**glyS (Glycine--tRNA ligase beta subunit) in Pseudomonas aeruginosa [Q9I7B8]**

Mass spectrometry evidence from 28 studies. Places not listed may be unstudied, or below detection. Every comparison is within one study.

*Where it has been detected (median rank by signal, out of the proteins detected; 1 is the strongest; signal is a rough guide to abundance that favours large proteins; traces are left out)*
• cultured cells (Pseudomonas aeruginosa with Pseudomonas phage WCHPA-P1) | no. 250 of 3400 (1 study)
• cultured cells (Pseudomonas aeruginosa with Pseudomonas phage phiKZ) | no. 240 of 3000 (2 studies, 150 to 340)
• cultured cells | no. 360 of 2500 (22 studies, middle half 240 to 480)
• intracellular in epithelial cells (Pseudomonas aeruginosa with Homo sapiens) | no. 500 of 4200 (1 study)
• cultured cells (Pseudomonas aeruginosa with Achromobacter xylosoxidans) | no. 330 of 840 (1 study)

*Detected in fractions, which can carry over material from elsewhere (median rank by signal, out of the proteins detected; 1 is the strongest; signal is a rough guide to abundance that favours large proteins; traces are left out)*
• cultured cells, cell surface | no. 120 of 930 (1 study)
• cultured cells, culture medium | no. 97 of 350 (1 study)
• cultured cells, soluble fraction | no. 320 of 2200 (1 study)
• cultured cells, membranes | no. 670 of 3600 (1 study)

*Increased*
• Pseudomonas aeruginosa UCBPP-PA14 cells in MOPS minimal medium | nutrient-replete growth vs 48 h nitrogen starvation | 1.6× (n=4)

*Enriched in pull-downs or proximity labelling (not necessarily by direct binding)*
• probe-labelled, biotin-enriched proteins from Pseudomonas aeruginosa PAO1 cells | heme probe IW28 vs DMSO | 2.4× (n=4)